LOC100502086 – Tubulin beta chain, Zea mays [A0A804M3Z9]

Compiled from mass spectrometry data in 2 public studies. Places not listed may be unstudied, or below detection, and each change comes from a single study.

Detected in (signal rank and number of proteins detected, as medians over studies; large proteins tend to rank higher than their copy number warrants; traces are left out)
- leaf | rank 680 of 1500 (1 study)
- root | rank 610 of 1000 (2 studies, 600 to 620)

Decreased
- PEG osmotic stress vs control in tolerant line — leaves of popcorn maize seedlings of the osmotic-tolerant inbred line 1824-2 — 2.1x (n=3)
- PEG osmotic stress vs control in sensitive line — leaves of popcorn maize seedlings of the osmotic-sensitive inbred line 1877-3 — 2.3x (n=3)